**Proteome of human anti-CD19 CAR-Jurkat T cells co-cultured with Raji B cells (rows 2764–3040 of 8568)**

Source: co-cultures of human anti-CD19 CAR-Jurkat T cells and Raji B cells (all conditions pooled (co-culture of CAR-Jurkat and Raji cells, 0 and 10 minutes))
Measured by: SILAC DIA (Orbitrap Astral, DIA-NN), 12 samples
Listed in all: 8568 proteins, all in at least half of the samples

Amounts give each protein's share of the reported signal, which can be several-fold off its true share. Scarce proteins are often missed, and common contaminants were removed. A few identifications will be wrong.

TSNAX Translin-associated protein X [Q99598] [64 ppm]
CLTB Clathrin light chain B [P09497] [64 ppm]
ARHGAP9 Rho GTPase-activating protein 9 [Q9BRR9] [64 ppm]
MRPL23 Large ribosomal subunit protein uL23m [Q16540] [64 ppm]
KIF15 Kinesin-like protein KIF15 [Q9NS87] [64 ppm]
CDC42BPA Serine/threonine-protein kinase MRCK alpha [Q5VT25] [64 ppm]
UTP14A U3 small nucleolar RNA-associated protein 14 homolog A [Q9BVJ6] [64 ppm]
YTHDC2 3'-5' RNA helicase YTHDC2 [Q9H6S0] [64 ppm]
MRPL21 Large ribosomal subunit protein bL21m [Q7Z2W9] [64 ppm]
EMC10 ER membrane protein complex subunit 10 [Q5UCC4] [64 ppm]
MOB2 MOB kinase activator 2 [Q70IA6] [64 ppm]
RPS6KA1 Ribosomal protein S6 kinase alpha-1 [Q15418] [64 ppm]
LRRC58 Leucine-rich repeat-containing protein 58 [Q96CX6] [64 ppm]
NUP153 Nuclear pore complex protein Nup153 [P49790] [64 ppm]
DDX59 Probable ATP-dependent RNA helicase DDX59 [Q5T1V6] [64 ppm]
SSR3 Translocon-associated protein subunit gamma [Q9UNL2] [64 ppm]
EMC7 Endoplasmic reticulum membrane protein complex subunit 7 [Q9NPA0] [63 ppm]
BRD7 Bromodomain-containing protein 7 [Q9NPI1] [63 ppm]
ABI1 Abl interactor 1 [Q8IZP0] [63 ppm]
RAP1B Ras-related protein Rap-1b [P61224] [63 ppm]
VIRMA Protein virilizer homolog [Q69YN4] [63 ppm]
NECAP2 Adaptin ear-binding coat-associated protein 2 [Q9NVZ3] [63 ppm]
NDUFS6 NADH dehydrogenase [ubiquinone] iron-sulfur protein 6, mitochondrial [O75380] [63 ppm]
TTF1 Transcription termination factor 1 [Q15361] [63 ppm]
MYH6 Myosin-6 [P13533] [63 ppm]
ACAP1 Arf-GAP with coiled-coil, ANK repeat and PH domain-containing protein 1 [Q15027] [63 ppm]
UBR5 E3 ubiquitin-protein ligase UBR5 [O95071] [63 ppm]
STK24 Serine/threonine-protein kinase 24 [Q9Y6E0] [63 ppm]
EIPR1 EARP and GARP complex-interacting protein 1 [Q53HC9] [63 ppm]
HEXIM1 Protein HEXIM1 [O94992] [63 ppm]
PPIL4 Peptidyl-prolyl cis-trans isomerase-like 4 [Q8WUA2] [63 ppm]
CHD8 Chromodomain-helicase-DNA-binding protein 8 [Q9HCK8] [63 ppm]
CAMK4 Calcium/calmodulin-dependent protein kinase type IV [Q16566] [63 ppm]
CD59 CD59 glycoprotein [P13987] [63 ppm]
MRPL58 Large ribosomal subunit protein mL62 [Q14197] [63 ppm]
CYBA Cytochrome b-245 light chain [P13498] [63 ppm]
RBM26 RNA-binding protein 26 [Q5T8P6] [63 ppm]
LTV1 Protein LTV1 homolog [Q96GA3] [63 ppm]
ABRAXAS2 BRISC complex subunit Abraxas 2 [Q15018] [63 ppm]
MRPL53 Large ribosomal subunit protein mL53 [Q96EL3] [63 ppm]
RP2 Protein XRP2 [O75695] [63 ppm]
PCID2 PCI domain-containing protein 2 [Q5JVF3] [63 ppm]
FHIP2A FHF complex subunit HOOK interacting protein 2A [Q5W0V3] [63 ppm]
MRPS30 Large ribosomal subunit protein mL65 [Q9NP92] [63 ppm]
INTS11 Integrator complex subunit 11 [Q5TA45] [63 ppm]
ERI3 ERI1 exoribonuclease 3 [O43414] [63 ppm]
TBCE Tubulin-specific chaperone E [Q15813] [63 ppm]
ACAP2 Arf-GAP with coiled-coil, ANK repeat and PH domain-containing protein 2 [Q15057] [63 ppm]
RLF Zinc finger protein Rlf [Q13129] [63 ppm]
ERAP2 Endoplasmic reticulum aminopeptidase 2 [Q6P179] [63 ppm]
GOLIM4 Golgi integral membrane protein 4 [O00461] [63 ppm]
DUSP15 Dual specificity protein phosphatase 15 [Q9H1R2] [62 ppm]
C1D Nuclear nucleic acid-binding protein C1D [Q13901] [62 ppm]
DUSP11 RNA/RNP complex-1-interacting phosphatase [O75319] [62 ppm]
SNIP1 Smad nuclear-interacting protein 1 [Q8TAD8] [62 ppm]
CHMP2A Charged multivesicular body protein 2a [O43633] [62 ppm]
ZNF22 Zinc finger protein 22 [P17026] [62 ppm]
PRKAG1 5'-AMP-activated protein kinase subunit gamma-1 [P54619] [62 ppm]
DDX51 ATP-dependent RNA helicase DDX51 [Q8N8A6] [62 ppm]
TK1 Thymidine kinase, cytosolic [P04183] [62 ppm]
NDUFB7 NADH dehydrogenase [ubiquinone] 1 beta subcomplex subunit 7 [P17568] [62 ppm]
LEMD2 LEM domain-containing protein 2 [Q8NC56] [62 ppm]
NUDT19 Acyl-coenzyme A diphosphatase NUDT19 [A8MXV4] [62 ppm]
TST Thiosulfate sulfurtransferase [Q16762] [62 ppm]
SAPCD2 Suppressor APC domain-containing protein 2 [Q86UD0] [62 ppm]
MAP4K1 Mitogen-activated protein kinase kinase kinase kinase 1 [Q92918] [62 ppm]
PRC1 Protein regulator of cytokinesis 1 [O43663] [62 ppm]
MGA MAX gene-associated protein [Q8IWI9] [62 ppm]
GMPR2 GMP reductase 2 [Q9P2T1] [62 ppm]
USE1 Vesicle transport protein USE1 [Q9NZ43] [62 ppm]
MRPL50 Large ribosomal subunit protein mL50 [Q8N5N7] [62 ppm]
PIAS4 E3 SUMO-protein ligase PIAS4 [Q8N2W9] [62 ppm]
PCYT2 Ethanolamine-phosphate cytidylyltransferase [Q99447] [62 ppm]
NRM Nurim [Q8IXM6] [62 ppm]
THEM6 Protein THEM6 [Q8WUY1] [62 ppm]
CDKL5 Cyclin-dependent kinase-like 5 [O76039] [62 ppm]
UTP11 Probable U3 small nucleolar RNA-associated protein 11 [Q9Y3A2] [62 ppm]
ARRB2 Beta-arrestin-2 [P32121] [62 ppm]
NENF Neudesin [Q9UMX5] [62 ppm]
DDHD1 Phospholipase DDHD1 [Q8NEL9] [62 ppm]
USP15 Ubiquitin carboxyl-terminal hydrolase 15 [Q9Y4E8] [62 ppm]
ZNF280D Zinc finger protein 280D [Q6N043] [62 ppm]
IKZF3 Zinc finger protein Aiolos [Q9UKT9] [62 ppm]
DDX20 Probable ATP-dependent RNA helicase DDX20 [Q9UHI6] [62 ppm]
BUD31 Protein BUD31 homolog [P41223] [62 ppm]
EXOSC8 Exosome complex component RRP43 [Q96B26] [62 ppm]
ADARB1 Double-stranded RNA-specific editase 1 [P78563] [62 ppm]
TFPT TCF3 fusion partner [P0C1Z6] [62 ppm]
CCNK Cyclin-K [O75909] [62 ppm]
ECHDC1 Ethylmalonyl-CoA decarboxylase [Q9NTX5] [62 ppm]
NT5C3A Cytosolic 5'-nucleotidase 3A [Q9H0P0] [62 ppm]
NPC2 NPC intracellular cholesterol transporter 2 [P61916] [61 ppm]
RTF1 RNA polymerase-associated protein RTF1 homolog [Q92541] [61 ppm]
SEPTIN8 Septin-8 [Q92599] [61 ppm]
MAK16 Protein MAK16 homolog [Q9BXY0] [61 ppm]
CKB Creatine kinase B-type [P12277] [61 ppm]
TTC5 Tetratricopeptide repeat protein 5 [Q8N0Z6] [61 ppm]
FASTKD2 FAST kinase domain-containing protein 2, mitochondrial [Q9NYY8] [61 ppm]
AFF2 AF4/FMR2 family member 2 [P51816] [61 ppm]
ITGB1 Integrin beta-1 [P05556] [61 ppm]
CSNK1A1 Casein kinase I isoform alpha [P48729] [61 ppm]
DCTN3 Dynactin subunit 3 [O75935] [61 ppm]
PICALM Phosphatidylinositol-binding clathrin assembly protein [Q13492] [61 ppm]
NUDT3 Diphosphoinositol polyphosphate phosphohydrolase 1 [O95989] [61 ppm]
MPP2 MAGUK p55 subfamily member 2 [Q14168] [61 ppm]
DCTD Deoxycytidylate deaminase [P32321] [61 ppm]
MIPEP Mitochondrial intermediate peptidase [Q99797] [61 ppm]
CD81 CD81 antigen [P60033] [61 ppm]
PLRG1 Pleiotropic regulator 1 [O43660] [61 ppm]
ATAD1 Outer mitochondrial transmembrane helix translocase [Q8NBU5] [61 ppm]
HMGCL Hydroxymethylglutaryl-CoA lyase, mitochondrial [P35914] [61 ppm]
NCKAP1L Nck-associated protein 1-like [P55160] [61 ppm]
MAPKAPK2 MAP kinase-activated protein kinase 2 [P49137] [61 ppm]
WDFY4 WD repeat- and FYVE domain-containing protein 4 [Q6ZS81] [61 ppm]
FAH Fumarylacetoacetase [P16930] [61 ppm]
AKAP11 A-kinase anchor protein 11 [Q9UKA4] [61 ppm]
PITHD1 PITH domain-containing protein 1 [Q9GZP4] [61 ppm]
ELP2 Elongator complex protein 2 [Q6IA86] [61 ppm]
MPHOSPH6 M-phase phosphoprotein 6 [Q99547] [61 ppm]
DDX56 Probable ATP-dependent RNA helicase DDX56 [Q9NY93] [61 ppm]
PELI2 E3 ubiquitin-protein ligase pellino homolog 2 [Q9HAT8] [61 ppm]
EIF4G3 Eukaryotic translation initiation factor 4 gamma 3 [O43432] [61 ppm]
IGLL1 Immunoglobulin lambda-like polypeptide 1 [P15814] [60 ppm]
MRPS10 Small ribosomal subunit protein uS10m [P82664] [60 ppm]
CSTF1 Cleavage stimulation factor subunit 1 [Q05048] [60 ppm]
MAP3K3 Mitogen-activated protein kinase kinase kinase 3 [Q99759] [60 ppm]
PARG Poly(ADP-ribose) glycohydrolase [Q86W56] [60 ppm]
SCAF8 SR-related and CTD-associated factor 8 [Q9UPN6] [60 ppm]
ADAT1 tRNA-specific adenosine deaminase 1 [Q9BUB4] [60 ppm]
ABCC1 Multidrug resistance-associated protein 1 [P33527] [60 ppm]
L2HGDH L-2-hydroxyglutarate dehydrogenase, mitochondrial [Q9H9P8] [60 ppm]
NIT1 Deaminated glutathione amidase [Q86X76] [60 ppm]
LZTR1 Leucine-zipper-like transcriptional regulator 1 [Q8N653] [60 ppm]
PPIG Peptidyl-prolyl cis-trans isomerase G [Q13427] [60 ppm]
CHMP3 Charged multivesicular body protein 3 [Q9Y3E7] [60 ppm]
GHDC GH3 domain-containing protein [Q8N2G8] [60 ppm]
SH2D1A SH2 domain-containing protein 1A [O60880] [60 ppm]
IPO11 Importin-11 [Q9UI26] [60 ppm]
GNL1 Guanine nucleotide-binding protein-like 1 [P36915] [60 ppm]
ISG20 Interferon-stimulated gene 20 kDa protein [Q96AZ6] [60 ppm]
RCN2 Reticulocalbin-2 [Q14257] [60 ppm]
HACD3 Very-long-chain (3R)-3-hydroxyacyl-CoA dehydratase 3 [Q9P035] [60 ppm]
GTPBP1 GTP-binding protein 1 [O00178] [60 ppm]
ZNF512 Zinc finger protein 512 [Q96ME7] [60 ppm]
ASPSCR1 Tether containing UBX domain for GLUT4 [Q9BZE9] [60 ppm]
ATP2B4 Plasma membrane calcium-transporting ATPase 4 [P23634] [60 ppm]
TBC1D2B TBC1 domain family member 2B [Q9UPU7] [60 ppm]
NDUFAF1 Complex I intermediate-associated protein 30, mitochondrial [Q9Y375] [60 ppm]
BCL11A BCL11 transcription factor A [Q9H165] [60 ppm]
PYM1 Partner of Y14 and mago [Q9BRP8] [60 ppm]
ERLIN2 Erlin-2 [O94905] [60 ppm]
NBN Nibrin [O60934] [60 ppm]
NUDT2 Bis(5'-nucleosyl)-tetraphosphatase [asymmetrical] [P50583] [60 ppm]
ACOT9 Acyl-coenzyme A thioesterase 9, mitochondrial [Q9Y305] [60 ppm]
CTPS2 CTP synthase 2 [Q9NRF8] [60 ppm]
MYEF2 Myelin expression factor 2 [Q9P2K5] [60 ppm]
PRPF3 U4/U6 small nuclear ribonucleoprotein Prp3 [O43395] [60 ppm]
MAPK3 Mitogen-activated protein kinase 3 [P27361] [60 ppm]
DBT Lipoamide acyltransferase component of branched-chain alpha-keto acid dehydrogenase complex, mitochondrial [P11182] [60 ppm]
SAP130 Histone deacetylase complex subunit SAP130 [Q9H0E3] [60 ppm]
DENND1C DENN domain-containing protein 1C [Q8IV53] [60 ppm]
ZNF706 Zinc finger protein 706 [Q9Y5V0] [59 ppm]
BRCA2 Breast cancer type 2 susceptibility protein [P51587] [59 ppm]
EXOSC7 Exosome complex component RRP42 [Q15024] [59 ppm]
WAC WW domain-containing adapter protein with coiled-coil [Q9BTA9] [59 ppm]
LYRM4 LYR motif-containing protein 4 [Q9HD34] [59 ppm]
SH3GLB1 Endophilin-B1 [Q9Y371] [59 ppm]
LRWD1 Leucine-rich repeat and WD repeat-containing protein 1 [Q9UFC0] [59 ppm]
EDC3 Enhancer of mRNA-decapping protein 3 [Q96F86] [59 ppm]
GCSH Glycine cleavage system H protein, mitochondrial [P23434] [59 ppm]
UVRAG UV radiation resistance-associated gene protein [Q9P2Y5] [59 ppm]
MRPL16 Large ribosomal subunit protein uL16m [Q9NX20] [59 ppm]
AMPD2 AMP deaminase 2 [Q01433] [59 ppm]
PXN Paxillin [P49023] [59 ppm]
EXOC4 Exocyst complex component 4 [Q96A65] [59 ppm]
GCSAM Germinal center-associated signaling and motility protein [Q8N6F7] [59 ppm]
TMOD3 Tropomodulin-3 [Q9NYL9] [59 ppm]
CHEK1 Serine/threonine-protein kinase Chk1 [O14757] [59 ppm]
GUSB Beta-glucuronidase [P08236] [59 ppm]
NT5DC1 5'-nucleotidase domain-containing protein 1 [Q5TFE4] [59 ppm]
MON1A Vacuolar fusion protein MON1 homolog A [Q86VX9] [59 ppm]
CETN3 Centrin-3 [O15182] [59 ppm]
SOAT1 Sterol O-acyltransferase 1 [P35610] [59 ppm]
SMCHD1 Structural maintenance of chromosomes flexible hinge domain-containing protein 1 [A6NHR9] [59 ppm]
EMSY BRCA2-interacting transcriptional repressor EMSY [Q7Z589] [59 ppm]
RAD21 Double-strand-break repair protein rad21 homolog [O60216] [59 ppm]
CCDC97 Coiled-coil domain-containing protein 97 [Q96F63] [59 ppm]
AGFG1 Arf-GAP domain and FG repeat-containing protein 1 [P52594] [59 ppm]
GNE Bifunctional UDP-N-acetylglucosamine 2-epimerase/N-acetylmannosamine kinase [Q9Y223] [59 ppm]
ZNF668 Zinc finger protein 668 [Q96K58] [58 ppm]
CDK9 Cyclin-dependent kinase 9 [P50750] [58 ppm]
SURF4 Surfeit locus protein 4 [O15260] [58 ppm]
PUS1 Pseudouridylate synthase 1 homolog [Q9Y606] [58 ppm]
NUDT11 Diphosphoinositol polyphosphate phosphohydrolase 3-beta [Q96G61] [58 ppm]
RAP2C Ras-related protein Rap-2c [Q9Y3L5] [58 ppm]
ASCC2 Activating signal cointegrator 1 complex subunit 2 [Q9H1I8] [58 ppm]
PRKAB1 5'-AMP-activated protein kinase subunit beta-1 [Q9Y478] [58 ppm]
MAN1B1 Endoplasmic reticulum mannosyl-oligosaccharide 1,2-alpha-mannosidase [Q9UKM7] [58 ppm]
TIMM23 Mitochondrial import inner membrane translocase subunit Tim23 [O14925] [58 ppm]
DBR1 Lariat debranching enzyme [Q9UK59] [58 ppm]
HLTF Helicase-like transcription factor [Q14527] [58 ppm]
TRNT1 CCA tRNA nucleotidyltransferase 1, mitochondrial [Q96Q11] [58 ppm]
PTBP3 Polypyrimidine tract-binding protein 3 [O95758] [58 ppm]
SNX1 Sorting nexin-1 [Q13596] [58 ppm]
KANSL1 KAT8 regulatory NSL complex subunit 1 [Q7Z3B3] [58 ppm]
VPS50 Syndetin [Q96JG6] [58 ppm]
KDM6A Lysine-specific demethylase 6A [O15550] [58 ppm]
PRKAA1 5'-AMP-activated protein kinase catalytic subunit alpha-1 [Q13131] [58 ppm]
HLA-DOA HLA class II histocompatibility antigen, DO alpha chain [P06340] [58 ppm]
PITPNA Phosphatidylinositol transfer protein alpha isoform [Q00169] [58 ppm]
ALG2 Alpha-1,3/1,6-mannosyltransferase ALG2 [Q9H553] [58 ppm]
ISY1 Pre-mRNA-splicing factor ISY1 homolog [Q9ULR0] [58 ppm]
WTAP Pre-mRNA-splicing regulator WTAP [Q15007] [58 ppm]
CAB39L Calcium-binding protein 39-like [Q9H9S4] [58 ppm]
CTSB Cathepsin B [P07858] [58 ppm]
TARS2 Threonine--tRNA ligase, mitochondrial [Q9BW92] [58 ppm]
CCDC134 Coiled-coil domain-containing protein 134 [Q9H6E4] [58 ppm]
POM121 Nuclear envelope pore membrane protein POM 121 [Q96HA1] [58 ppm]
SLC7A1 High affinity cationic amino acid transporter 1 [P30825] [58 ppm]
PARD3 Partitioning defective 3 homolog [Q8TEW0] [58 ppm]
ABCF3 ATP-binding cassette sub-family F member 3 [Q9NUQ8] [58 ppm]
NSA2 Ribosome biogenesis protein NSA2 homolog [O95478] [58 ppm]
MRPL4 Large ribosomal subunit protein uL4m [Q9BYD3] [58 ppm]
PTPN23 Tyrosine-protein phosphatase non-receptor type 23 [Q9H3S7] [58 ppm]
USP48 Ubiquitin carboxyl-terminal hydrolase 48 [Q86UV5] [58 ppm]
PAPOLG Poly(A) polymerase gamma [Q9BWT3] [58 ppm]
PLEKHO2 Pleckstrin homology domain-containing family O member 2 [Q8TD55] [58 ppm]
MRPS9 Small ribosomal subunit protein uS9m [P82933] [57 ppm]
MRPL20 Large ribosomal subunit protein bL20m [Q9BYC9] [57 ppm]
POLG DNA polymerase subunit gamma-1 [P54098] [57 ppm]
TNPO2 Transportin-2 [O14787] [57 ppm]
LZTFL1 Leucine zipper transcription factor-like protein 1 [Q9NQ48] [57 ppm]
SLC35A4 SLC35A4 upstream open reading frame protein [L0R6Q1] [57 ppm]
MBD3 Methyl-CpG-binding domain protein 3 [O95983] [57 ppm]
PSME3IP1 PSME3-interacting protein [Q9GZU8] [57 ppm]
SNF8 Vacuolar-sorting protein SNF8 [Q96H20] [57 ppm]
RIOX2 Ribosomal oxygenase 2 [Q8IUF8] [57 ppm]
PEF1 Peflin [Q9UBV8] [57 ppm]
DOHH Deoxyhypusine hydroxylase [Q9BU89] [57 ppm]
ATL2 Atlastin-2 [Q8NHH9] [57 ppm]
TRAPPC5 Trafficking protein particle complex subunit 5 [Q8IUR0] [57 ppm]
MRPL44 Large ribosomal subunit protein mL44 [Q9H9J2] [57 ppm]
RBBP9 Serine hydrolase RBBP9 [O75884] [57 ppm]
DDA1 DET1- and DDB1-associated protein 1 [Q9BW61] [57 ppm]
UBE2R2 Ubiquitin-conjugating enzyme E2 R2 [Q712K3] [57 ppm]
MSTO1 Protein misato homolog 1 [Q9BUK6] [57 ppm]
EXOC1 Exocyst complex component 1 [Q9NV70] [57 ppm]
MEF2D Myocyte-specific enhancer factor 2D [Q14814] [57 ppm]
SP3 Transcription factor Sp3 [Q02447] [57 ppm]
LSM12 Protein LSM12 [Q3MHD2] [57 ppm]
SLC4A1AP Kanadaptin [Q9BWU0] [57 ppm]
PALS2 Protein PALS2 [Q9NZW5] [57 ppm]
EIF2B5 Translation initiation factor eIF2B subunit epsilon [Q13144] [57 ppm]
COASY Bifunctional coenzyme A synthase [Q13057] [57 ppm]
GATAD2B Transcriptional repressor p66-beta [Q8WXI9] [57 ppm]
CDKAL1 Threonylcarbamoyladenosine tRNA methylthiotransferase [Q5VV42] [57 ppm]
EXOSC4 Exosome complex component RRP41 [Q9NPD3] [57 ppm]
RAVER1 Ribonucleoprotein PTB-binding 1 [Q8IY67] [57 ppm]
DERPC Decreased expression in renal and prostate cancer protein [P0CG12] [57 ppm]
FBXO7 F-box only protein 7 [Q9Y3I1] [57 ppm]
CHTOP Chromatin target of PRMT1 protein [Q9Y3Y2] [57 ppm]
CDK5RAP3 CDK5 regulatory subunit-associated protein 3 [Q96JB5] [57 ppm]
AP3D1 AP-3 complex subunit delta-1 [O14617] [57 ppm]
LGALS3BP Galectin-3-binding protein [Q08380] [57 ppm]
ZCCHC8 Zinc finger CCHC domain-containing protein 8 [Q6NZY4] [57 ppm]
COPS7A COP9 signalosome complex subunit 7a [Q9UBW8] [57 ppm]
SPAG9 C-Jun-amino-terminal kinase-interacting protein 4 [O60271] [57 ppm]
CDC34 Ubiquitin-conjugating enzyme E2 R1 [P49427] [57 ppm]
MRE11 Double-strand break repair protein MRE11 [P49959] [57 ppm]
ARL2 ADP-ribosylation factor-like protein 2 [P36404] [57 ppm]
TMSB4X Thymosin beta-4 [P62328] [57 ppm]
SCAF4 SR-related and CTD-associated factor 4 [O95104] [57 ppm]
NAT14 Probable N-acetyltransferase 14 [Q8WUY8] [57 ppm]
ARL8A ADP-ribosylation factor-like protein 8A [Q96BM9] [57 ppm]
ZNF800 Zinc finger protein 800 [Q2TB10] [57 ppm]
MIOS GATOR2 complex protein MIOS [Q9NXC5] [57 ppm]
GHITM Growth hormone-inducible transmembrane protein [Q9H3K2] [56 ppm]